Title: Gallus gallus NAC-A/B domain-containing protein (NACA) [A0A1L1RNL6]

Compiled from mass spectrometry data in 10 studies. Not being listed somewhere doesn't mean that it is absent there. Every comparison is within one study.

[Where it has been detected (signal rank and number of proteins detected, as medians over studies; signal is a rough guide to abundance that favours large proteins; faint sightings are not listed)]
chondrogenic micromass culture	rank 150 of 5900 (1 study)
DT40 cells	rank 210 of 5100 (2 studies, 200 to 220)
bursa of Fabricius (Gallus gallus with Reticuloendotheliosis virus)	rank 320 of 5600 (1 study)
breast muscle	rank 160 of 1300 (1 study)
embryonic fibroblasts	rank 260 of 2300 (1 study)
brain	rank 570 of 6300 (1 study)
skeletal muscle	rank 260 of 1000 (1 study)
liver	rank 690 of 3300 (2 studies, 690 to 700)

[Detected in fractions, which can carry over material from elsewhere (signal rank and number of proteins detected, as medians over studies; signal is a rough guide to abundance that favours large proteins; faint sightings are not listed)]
pectoralis major muscle, sarcoplasmic reticulum	rank 380 of 1700 (1 study)
DT40 cells, chromatin	rank 1300 of 5700 (1 study)

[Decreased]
chondrogenic micromass cultures from chicken embryonic limb bud chondroprogenitor cells | day 15 vs day 1 of chondrogenic culture | 1.8x (n=3)
chondrogenic micromass cultures from chicken embryonic limb bud chondroprogenitor cells | day 6 vs day 1 of chondrogenic culture | 2x (n=3)